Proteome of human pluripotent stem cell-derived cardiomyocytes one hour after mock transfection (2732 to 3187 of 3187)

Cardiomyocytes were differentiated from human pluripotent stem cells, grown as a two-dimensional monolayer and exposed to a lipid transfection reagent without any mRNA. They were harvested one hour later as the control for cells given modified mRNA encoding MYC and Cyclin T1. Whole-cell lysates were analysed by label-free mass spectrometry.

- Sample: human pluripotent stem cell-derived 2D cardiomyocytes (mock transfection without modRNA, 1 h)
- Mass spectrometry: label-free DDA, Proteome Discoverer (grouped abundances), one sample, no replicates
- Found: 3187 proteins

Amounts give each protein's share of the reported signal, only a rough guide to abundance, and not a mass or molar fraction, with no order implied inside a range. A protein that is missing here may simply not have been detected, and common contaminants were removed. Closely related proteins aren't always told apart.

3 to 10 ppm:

- AARSD1
- ABI2
- ABRACL
- ADAMTSL4
- ADGRA3
- AKAP8
- ALPK3
- ANKS1A
- ANO6
- ARHGAP10
- ARHGAP17
- ARHGAP23
- ARID3A
- ARL2
- ARMC6
- ARSA
- ARSB
- ASNS
- ASPSCR1
- ATP2C1
- ATRX
- BACC1
- BCCIP
- BLMH
- BRCC3
- BRIX1
- BYSL
- C11orf68
- C12orf57
- CARM1
- CCDC127
- CCDC22
- CCDC85C
- CDC34
- CDC73
- CDK5
- CDK9
- CEFIP
- CEND1
- CGGBP1
- CHAMP1
- CHID1
- CHLSN
- CHMP2A
- CIAO1
- CLCC1
- CLIC5
- CLNS1A
- CNOT1
- COA1
- COG5
- COLEC12
- COMMD1
- COMMD3
- COMMD4
- COMMD9
- COMTD1
- CORO7
- CPS1
- CRK
- CSNK1E
- CSTF1
- CTCF
- CUL4A
- CYFIP1
- D2HGDH
- DCUN1D5
- DDX19B
- DENND5B
- DERL1
- DGAT1
- DHCR24
- DHX29
- DHX36
- DICER1
- DIS3
- DKK3
- DMAC2L
- DNAJB5
- DNAJC2
- DNPH1
- DOCK7
- DPH5
- DSC2
- DTD1
- EDC3
- EFHD2
- EIF4G3
- ELAC2
- ELP1
- ELP2
- EMC8
- EPDR1
- EPHX2
- EPN2
- EXOC6B
- FAM114A2
- FAM169A
- FAM210B
- FGR
- FMR1
- FOCAD
- FOLR1
- FUCA2
- FXYD6
- FYCO1
- FZD2
- GALC
- GALT
- GATAD2A
- GATB
- GBA1
- GBA2
- GCLC
- GGA2
- GGPS1
- GMPPA
- GMPR
- GNAI1
- GNB4
- GPC6
- GRPEL1
- GSTM4
- GTPBP4
- H1-1
- HAPLN4
- HAT1
- HDHD2
- HDHD3
- HPF1
- HSBP1
- HTRA2
- HYPK
- IKBIP
- INF2
- INPP5A
- IPO11
- IRF2BPL
- ITCH
- ITGA1
- ITGB3
- KIFBP
- KLC2
- KPNA1
- KRAS
- KYAT3
- LAMA4
- LAMTOR2
- LAMTOR5
- LARP4
- LBR
- LIN7A
- LRRC40
- LSM14A
- LYRM4
- MAP1LC3A
- MAPK9
- MARCHF5
- MARK1
- MARK3
- MASP1
- MCAT
- MCMBP
- MEIS2
- MEMO1
- MFN1
- MGME1
- MIA3
- MLLT11
- MLST8
- MOCS2
- MPC1
- MPRIP
- MRPL10
- MRPL30
- MRPS10
- MRPS21
- MSRA
- MT-CO3
- MTARC2
- MTHFD2
- MTOR
- NAA20
- NAGLU
- NARS2
- NCBP2
- NCOA5
- NECAP1
- NIN
- NOP10
- NOVA1
- NPM3
- NRDC
- NUBPL
- NUDT1
- NUP107
- NUP155
- NUP37
- NUP88
- NXF1
- OSBPL8
- OSBPL9
- OVCA2
- P4HA2
- PAF1
- PATL1
- PBX1
- PCBP3
- PDE12
- PDS5B
- PDXDC1
- PDZD11
- PES1
- PHKG2
- PICK1
- PIP4K2A
- PITPNM1
- PLEKHA6
- PNKP
- PNPLA8
- POFUT2
- POGLUT3
- POLR2L
- POP1
- PPID
- PPM1F
- PPP1R13L
- PPP1R18
- PRKAB2
- PRP4K
- PRRC2A
- PSME3IP1
- PTK2
- PTPRK
- PUM1
- PURA
- QRSL1
- RAB9A
- RABEP2
- RABGGTB
- RABL3
- RAF1
- RANBP9
- RASAL2
- RBM17
- RDH14
- RECQL
- RICTOR
- RIMOC1
- RNF2
- RNF214
- RPAP1
- RPE
- RPF2
- RPL22L1
- RTF1
- RTL8A
- RTN4IP1
- RUSF1
- SCN5A
- SCRN2
- SDF2L1
- SEH1L
- SHROOM3
- SIAE
- SIGMAR1
- SIK3
- SIRT3
- SLC1A3
- SLC2A4
- SLC39A14
- SLC7A6
- SMAD4
- SMARCB1
- SMC2
- SMC4
- SMCHD1
- SMYD5
- SNF8
- SNX17
- SNX27
- SPATS2L
- SRPK1
- SRSF9
- SS18
- STARD3NL
- STAT4
- STIM1
- SULT1A3
- SYAP1
- SYNE2
- TCAF1
- TCF25
- TFEB
- THOC2
- THUMPD1
- TLK2
- TMEM106B
- TMEM163
- TMEM263
- TMLHE
- TMUB1
- TMX4
- TNIK
- TNNT1
- TRA2A
- TRIM24
- TRIM25
- TRMT1
- TRMT112
- TSC22D1
- TUBAL3
- TWF1
- TXLNG
- UBE2A
- UBE2D1
- UBE2G1
- UBLCP1
- USP39
- USP47
- USP9Y
- VIPAS39
- VPS11
- VPS18
- VPS45
- VPS4B
- WDFY1
- WDR26
- WDR47
- WDR5
- XPO4
- XPR1
- YIF1B
- YME1L1
- ZC3H4
- ZC3HAV1
- ZFPL1
- ZMYM2
- ZNF622
- ZNF629
- ZNF638
- ZNF787
- ZNG1C
- ZPR1

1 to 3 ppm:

- ABCB10
- ADSS2
- ARHGEF2
- ARL8A
- ARMC10
- ATP11A
- ATP2B1
- B4GALNT3
- BPNT2
- BRD3
- BRD4
- CCDC86
- CCNT1
- CDK2
- CORIN
- CTBP2
- DNM3
- EPHA5
- ERLIN1
- EXOC5
- FBLN2
- FBXO22
- FN3KRP
- GATA6
- GTF3C5
- HDAC1
- HLA-H
- INPPL1
- IPO8
- ITSN2
- KIF1C
- LCP1
- LUC7L
- LZTFL1
- MATN2
- MICAL3
- MLF2
- MPDZ
- MT-ND4
- MTIF3
- MTRES1
- MYL10
- NIBAN2
- NPNT
- NRAP
- NT5DC1
- NT5DC2
- NUDT3
- P3H1
- PARD3
- PCM1
- PDCD11
- PDCD4
- POGZ
- POLR2A
- POLR2I
- POTEF
- POTEI
- PPP1R11
- PPP2CA
- PPP2R2D
- PPP3CC
- PRKAG1
- PTBP3
- PTPN12
- RAB34
- RAB4A
- RABL6
- RBSN
- RFC3
- S100A8
- SCAF11
- SCLY
- SEC61A2
- SFN
- SHROOM2
- SIPA1L1
- SRPK2
- STAG2
- STRBP
- TARS3
- TEAD1
- THEM6
- TKFC
- TMEM161A
- TRIAP1
- TRIM63
- TSC22D4
- TUBA8
- TXNDC9
- UBQLN4
- UBXN6
- UFSP2
- UQCRFS1P1
- VAC14
- VAMP2
- VCAM1
- VPS13C
- WASHC5
- WDR33
- XPOT
- YIPF4

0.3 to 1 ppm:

- BCR
- CSTF2T
- DYNLT3
- GIT1
- HSPA4L
- POLR1A
- SEC23B
- TNKS1BP1

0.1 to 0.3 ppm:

- HNRNPA1L3
- MX1